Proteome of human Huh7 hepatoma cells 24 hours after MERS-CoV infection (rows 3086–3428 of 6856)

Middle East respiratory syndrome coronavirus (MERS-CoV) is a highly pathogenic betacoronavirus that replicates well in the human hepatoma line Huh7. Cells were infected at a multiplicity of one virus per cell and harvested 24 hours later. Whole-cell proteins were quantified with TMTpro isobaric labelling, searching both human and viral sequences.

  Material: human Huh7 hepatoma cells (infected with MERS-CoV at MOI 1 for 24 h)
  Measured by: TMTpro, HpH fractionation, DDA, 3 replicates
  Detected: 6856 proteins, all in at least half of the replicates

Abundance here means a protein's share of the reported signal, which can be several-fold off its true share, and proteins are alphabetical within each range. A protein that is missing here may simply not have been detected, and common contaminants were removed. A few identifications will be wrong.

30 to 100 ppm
gene	accession
AACS	Q86V21
AARSD1	Q9BTE6
AASDHPPT	Q9NRN7
ABT1	Q9ULW3
ACOT8	O14734
AGPAT3	Q9NRZ7
AGXT2	Q9BYV1
AKR1B10	O60218
ALG6	Q9Y672
ANAPC5	Q9UJX4
ANKMY2	Q8IV38
ANKRD17	O75179
ANTXR2	P58335
APTX	Q7Z2E3
ARF6	P62330
ARG2	P78540
ARHGEF10L	Q9HCE6
ARHGEF40	Q8TER5
ARL6IP1	Q15041
ARMCX3	Q9UH62
ASCC1	Q8N9N2
ATAD1	Q8NBU5
ATG3	Q9NT62
ATG7	O95352
ATM	Q13315
ATP5MJ	P56378
ATP6V1G1	O75348
ATR	Q13535
BEND3	Q5T5X7
BET1L	Q9NYM9
C2CD5	Q86YS7
CABIN1	Q9Y6J0
CAMK1	Q14012
CAMK2G	Q13555
CAP2	P40123
CARM1	Q86X55
CCDC137	Q6PK04
CCS	O14618
CCZ1B	P86790
CD276	Q5ZPR3
CDC23	Q9UJX2
CDH2	P19022
CEBPA	P49715
CECR2	Q9BXF3
CFI	P05156
CHCHD6	Q9BRQ6
CHEK2	O96017
CHKA	P35790
CLP1	Q92989
CNOT10	Q9H9A5
CNOT11	Q9UKZ1
COG6	Q9Y2V7
COPS7A	Q9UBW8
COQ5	Q5HYK3
CORO7	P57737
COX20	Q5RI15
CTH	P32929
CYBA	P13498
CYP27A1	Q02318
DCPS	Q96C86
DDC	P20711
DDRGK1	Q96HY6
DHRS7B	Q6IAN0
DNAJB12	Q9NXW2
DNAJC16	Q9Y2G8
DNAJC21	Q5F1R6
DPY19L1	Q2PZI1
DSC2	Q02487
DYNC1LI2	O43237
DYNLL2	Q96FJ2
EAF1	Q96JC9
ECSIT	Q9BQ95
EFHD2	Q96C19
EGLN1	Q9GZT9
EI24	O14681
EIF2D	P41214
ELL	P55199
ELMO2	Q96JJ3
ENY2	Q9NPA8
EPS15	P42566
ERCC2	P18074
ERF	P50548
EXOG	Q9Y2C4
EXOSC1	Q9Y3B2
EXOSC4	Q9NPD3
EXOSC7	Q15024
EXOSC9	Q06265
FAHD1	Q6P587
FAHD2A	Q96GK7
FAM83D	Q9H4H8
FAM98A	Q8NCA5
FARS2	O95363
FBXO2	Q9UK22
FDX1	P10109
FGFR4	P22455
FIBP	O43427
FRRS1	Q6ZNA5
FTO	Q9C0B1
FUCA2	Q9BTY2
FXN	Q16595
GAR1	Q9NY12
GCLC	P48506
GDI1	P31150
GFM2	Q969S9
GGA1	Q9UJY5
GHDC	Q8N2G8
GHITM	Q9H3K2
GINS4	Q9BRT9
GIPC1	O14908
GMPR2	Q9P2T1
GPAT3	Q53EU6
GPATCH1	Q9BRR8
GPR107	Q5VW38
GPX4	P36969
GSTA2	P09210
GTPBP10	A4D1E9
GTPBP3	Q969Y2
HAGH	Q16775
HIRA	P54198
HMBS	P08397
HMOX1	P09601
HNF1A	P20823
HOOK1	Q9UJC3
HPF1	Q9NWY4
HPGD	P15428
HSPBP1	Q9NZL4
HSPG2	P98160
IMP3	Q9NV31
INCENP	Q9NQS7
INTS5	Q6P9B9
INTS9	Q9NV88
IRF2BP1	Q8IU81
ISG20L2	Q9H9L3
ITPKA	P23677
ITPR3	Q14573
KAT7	O95251
KDM6A	O15550
KIAA1143	Q96AT1
KIFC1	Q9BW19
KIN	O60870
KLHL7	Q8IXQ5
KMT2B	Q9UMN6
KNSTRN	Q9Y448
KPNA4	O00629
LAMTOR3	Q9UHA4
LIN7C	Q9NUP9
LIPA	P38571
LLGL1	Q15334
LLPH	Q9BRT6
LNPEP	Q9UIQ6
LPCAT3	Q6P1A2
LSM12	Q3MHD2
LSM4	Q9Y4Z0
LTV1	Q96GA3
LUC7L3	O95232
LYZ	P61626
MACROH2A2	Q9P0M6
MAGEB2	O15479
MAP1S	Q66K74
MAP3K7	O43318
MAPK14	Q16539
MAPK3	P27361
MDK	P21741
MED1	Q15648
MED14	O60244
MED16	Q9Y2X0
MED24	O75448
METTL14	Q9HCE5
MFSD10	Q14728
MGAT2	Q10469
MGAT4A	Q9UM21
MGMT	P16455
MICAL3	Q7RTP6
MICOS13	Q5XKP0
MICU1	Q9BPX6
MIOS	Q9NXC5
MKLN1	Q9UL63
MLYCD	O95822
MORF4L2	Q15014
MPP2	Q14168
MRPL10	Q7Z7H8
MRPL23	Q16540
MRPL55	Q7Z7F7
MRPS33	Q9Y291
MRS2	Q9HD23
MSI2	Q96DH6
MTA3	Q9BTC8
MTAP	Q13126
MTM1	Q13496
MTX3	Q5HYI7
NCKIPSD	Q9NZQ3
NDUFAF7	Q7L592
NDUFB11	Q9NX14
NDUFB3	O43676
NEDD4L	Q96PU5
NEK6	Q9HC98
NENF	Q9UMX5
NEU1	Q99519
NFXL1	Q6ZNB6
NME2	P22392
NOA1	Q8NC60
NOL9	Q5SY16
NOP53	Q9NZM5
NTMT1	Q9BV86
NUB1	Q9Y5A7
NUDCD3	Q8IVD9
NUDT12	Q9BQG2
NUDT16L1	Q9BRJ7
NUDT9	Q9BW91
NUTF2	P61970
OCRL	Q01968
OGFOD1	Q8N543
ORC5	O43913
OSBPL3	Q9H4L5
OSTC	Q9NRP0
PAH	P00439
PAK1	Q13153
PALM	O75781
PALS1	Q8N3R9
PARP2	Q9UGN5
PAXBP1	Q9Y5B6
PDCL3	Q9H2J4
PEF1	Q9UBV8
PHKB	Q93100
PI4KA	P42356
PIH1D1	Q9NWS0
PLCB3	Q01970
PLS1	Q14651
PLXNA1	Q9UIW2
PNPLA6	Q8IY17
POLD3	Q15054
POLE	Q07864
PPM1A	P35813
PPM1B	O75688
PPOX	P50336
PRC1	O43663
PRIM2	P49643
PRKCD	Q05655
PRRC2B	Q5JSZ5
PTBP3	O95758
PTDSS1	P48651
PUS7L	Q9H0K6
PVR	P15151
RAB22A	Q9UL26
RAB23	Q9ULC3
RAB6A	P20340
RABEP1	Q15276
RAF1	P04049
RALGAPB	Q86X10
RALYL	Q86SE5
RBPJ	Q06330
RDH14	Q9HBH5
RELA	Q04206
REPS1	Q96D71
RIC8A	Q9NPQ8
RNASEH2B	Q5TBB1
RNF2	Q99496
RPAP1	Q9BWH6
RPF1	Q9H9Y2
RPL36AL	Q969Q0
RTF2	Q9BY42
RUFY1	Q96T51
SAP130	Q9H0E3
SCAMP1	O15126
SCFD2	Q8WU76
SEPHS1	P49903
SETDB1	Q15047
SETX	Q7Z333
SH2D4A	Q9H788
SH3BGRL3	Q9H299
SH3PXD2B	A1X283
SHC1	P29353
SLBP	Q14493
SLC16A7	O60669
SLC20A2	Q08357
SLC25A40	Q8TBP6
SLC26A6	Q9BXS9
SLC29A1	Q99808
SLC2A1	P11166
SLC38A3	Q99624
SLC67A1	Q96BI1
SLX9	Q9NSI2
SMC5	Q8IY18
SMG1	Q96Q15
SMG8	Q8ND04
SMG9	Q9H0W8
SNF8	Q96H20
SPRYD4	Q8WW59
SPTLC3	Q9NUV7
SRSF10	O75494
SRSF11	Q05519
STAG1	Q8WVM7
STK24	Q9Y6E0
STX3	Q13277
SULT2A1	Q06520
SUZ12	Q15022
TAF1	P21675
TAF4	O00268
TAOK1	Q7L7X3
TBC1D17	Q9HA65
TDRD7	Q8NHU6
TFB1M	Q8WVM0
THEM4	Q5T1C6
TIPRL	O75663
TMA7	Q9Y2S6
TMEM106B	Q9NUM4
TMEM11	P17152
TMEM120A	Q9BXJ8
TMEM14C	Q9P0S9
TMEM161A	Q9NX61
TMEM165	Q9HC07
TOMM20	Q15388
TOR4A	Q9NXH8
TPM1	P09493
TRMT2A	Q8IZ69
TTC17	Q96AE7
TUBB2A	Q13885
TUBB4A	P04350
TVP23C	Q96ET8
TWF2	Q6IBS0
TXNDC17	Q9BRA2
TYMS	P04818
UACA	Q9BZF9
UAP1	Q16222
UBAC2	Q8NBM4
UBE2H	P62256
UBE2J1	Q9Y385
UBE2K	P61086
UBE2S	Q16763
UBXN7	O94888
UGGT2	Q9NYU1
WARS2	Q9UGM6
WDR37	Q9Y2I8
WDR70	Q9NW82
WDR81	Q562E7
WDR91	A4D1P6
WTAP	Q15007
XPO4	Q9C0E2
YIPF5	Q969M3
ZCCHC8	Q6NZY4
ZKSCAN1	P17029
ZNF598	Q86UK7
ZNF687	Q8N1G0